## Mus musculus Zbtb33, Transcriptional regulator Kaiso

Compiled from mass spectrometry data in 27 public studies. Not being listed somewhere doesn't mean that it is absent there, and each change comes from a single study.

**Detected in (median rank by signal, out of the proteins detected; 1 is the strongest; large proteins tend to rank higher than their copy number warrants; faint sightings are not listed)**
B cells: no. 1900 of 7100 (2 studies, 1200 to 2500)
T cells: no. 3300 of 6100 (1 study)
posterior presomitic mesoderm: no. 4200 of 7800 (1 study)
IMG microglial cells: no. 4500 of 8100 (1 study)
CD8+ T cells: no. 4400 of 7700 (1 study)
anterior presomitic mesoderm: no. 4500 of 7800 (1 study)
somites: no. 4600 of 7800 (1 study)
activated B cells: no. 4800 of 7800 (2 studies, 4500 to 5100)
thymus: no. 4900 of 8000 (1 study)
liver: no. 4700 of 7100 (3 studies, 4500 to 4800)
embryo head: no. 4900 of 7400 (1 study)
blood progenitor cells: no. 5200 of 8300 (1 study)
B16-F10 cells: no. 4900 of 7400 (1 study)
embryonic fibroblasts: no. 5000 of 7300 (2 studies, 4300 to 5600)

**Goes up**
TLR9 ligand added vs none, in wild-type B cells stimulated with anti-IgM and anti-CD40 [splenic CD23+ B cells from mice, purified and stimulated in vitro]: 1.8× (n=4)
TLR9 ligand added vs none, in Rock1 knockout B cells stimulated with anti-IgM and anti-CD40 [splenic CD23+ B cells from mice, purified and stimulated in vitro]: 1.8× (n=4)
wild-type C. rodentium-attached cells (6 dpi) vs uninfected [EpCAM+ colonic epithelial cells sorted from distal colon of C57BL/6 mice]: 1.6× (n=3)
CRM12 C. rodentium-attached cells (6 dpi) vs uninfected [EpCAM+ colonic epithelial cells sorted from distal colon of C57BL/6 mice]: 1.5× (n=3)
NPLC0393 vs no NPLC0393, both with CCl4 [liver of male C57BL/6 mice]: 1.4× (n=3)
early diplotene vs late pachytene spermatocytes [sorted male germ cells from mouse testis]: 2.6× (n=3)

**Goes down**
Usp30 knockout vs wild type, IL-2 maintained [in vitro activated cytotoxic T lymphocytes from mouse, maintained in IL-2]: 1.9× (n=4)
cycloheximide vs none, during 4.5 h anti-CD3 restimulation, Usp30 knockout [in vitro activated cytotoxic T lymphocytes from mouse, maintained in IL-2]: 1.8× (n=4)
6-AN/Cys@ZIF-8 (24 h) vs untreated [mouse Hepa1-6 hepatoma cells]: quantified only in control (n=4)
IgE, IL-4 and IL-33 vs untreated [cultured primary mouse mast cells]: quantified only in untreated (n=4)
Ndufs4 knockout vs non-targeting control [allograft tumors of mouse melanoma cells grown in C57BL/6 mice]: 1.4× (n=4)

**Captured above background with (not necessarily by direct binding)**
wild-type Emu enhancer bait vs Emu enhancer with reversed CORE sequence bait [DNA pull-downs from nuclear extracts of mouse 38B9 pre-B lymphoma cells]: 2.1× (n=6)
BirA*-LSD1 pull-down vs BirA*-NLS, before retinoic acid [streptavidin pull-downs from mouse embryonic stem cells stably expressing BirA* fusion proteins]: 2.3× (n=4)
BirA*-LSD1 pull-down vs BirA*-NLS, retinoic acid for 24 h [streptavidin pull-downs from mouse embryonic stem cells stably expressing BirA* fusion proteins]: 3.1× (n=4)
BirA*-LSD1 pull-down vs BirA*-NLS, retinoic acid for 66 h [streptavidin pull-downs from mouse embryonic stem cells stably expressing BirA* fusion proteins]: 4.3× (n=4)
POLE4-TurboID pull-down vs control [streptavidin pull-downs of biotinylated proteins from S-phase synchronized mouse NIH3T3 cells]: quantified only in POLE4 (n=2)

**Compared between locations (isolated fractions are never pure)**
nucleus vs whole cell input [mouse neural stem cells]: 5.1× higher (n=4)

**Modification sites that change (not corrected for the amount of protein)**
T186 and/or S188 phosphorylation (Q8BN78): ruxolitinib and EPO vs EPO alone, wild-type JAK2 [mouse Ba/F3 pro-B cells expressing JAK2]: 2.6× higher (n=4)